== Iglc1 – Ig lambda-1 chain C region in Mus musculus ==

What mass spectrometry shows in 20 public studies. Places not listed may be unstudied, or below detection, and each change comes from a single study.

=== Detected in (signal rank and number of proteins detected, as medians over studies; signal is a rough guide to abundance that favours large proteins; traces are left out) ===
  cerebrospinal fluid  #620 of 1900 (3 studies, 340 to 790)
  bloodstream-form parasites (Trypanosoma brucei brucei with Mus musculus)  #1500 of 5300 (1 study)
  intestine  #2500 of 8000 (1 study)
  thoracic aorta  #2800 of 7900 (1 study)
  quadriceps muscle  #1800 of 3100 (1 study)
  intestinal epithelial cells  #2700 of 7300 (1 study)
  skeletal muscle  #2200 of 4600 (1 study)
  small intestine epithelium  #2500 of 4900 (1 study)
  heart  #2900 of 5500 (3 studies, 1400 to 3300)
  stomach  #4000 of 7700 (1 study)
  CD8+ T cells  #4000 of 6500 (1 study)
  liver  #5000 of 7600 (4 studies, 2400 to 6000)
  kidney glomerulus  #6100 of 8800 (1 study)

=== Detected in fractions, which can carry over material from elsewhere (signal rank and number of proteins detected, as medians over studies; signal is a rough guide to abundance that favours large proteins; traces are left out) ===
  blood serum, chylomicrons  #91 of 320 (1 study)
  blood serum, depleted of abundant proteins  #140 of 570 (1 study)

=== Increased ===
  12 days after Trypanosoma brucei brucei infection vs before infection, in control Black mice, in blood plasma of C57BL/6 (Black) mice: 3.2-fold (n=3)
  12 days after Trypanosoma brucei brucei infection vs before infection, in haptoglobin-knockout mice, in blood plasma of haptoglobin-knockout mice: 5.4-fold (n=3)
  4 weeks vs 1 week of age, in spleen of C57BL/6J mice: 5.2-fold (n=10)

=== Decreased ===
  activated vs naive, in primary B cells from mouse lymph nodes: 2.1-fold (n=3)
  anti-IgM + anti-CD40 (40 h) vs naive, in B cells purified from lymph nodes of adult C57BL/6 mice: 1.9-fold (n=3)
  anti-IgM + anti-CD40 + IL-4 (40 h) vs naive, in B cells purified from lymph nodes of adult C57BL/6 mice: 2.2-fold (n=3)
  anti-IgM + IL-4 (40 h) vs naive, in B cells purified from lymph nodes of adult C57BL/6 mice: 1.9-fold (n=3)
  wild-type Citrobacter rodentium infection vs uninfected, in intestinal epithelial cells isolated from the colon of mice: 2.2-fold (n=2)
  4 weeks vs 1 week of age, in kidney of C57BL/6J mice: 1.9-fold (n=10)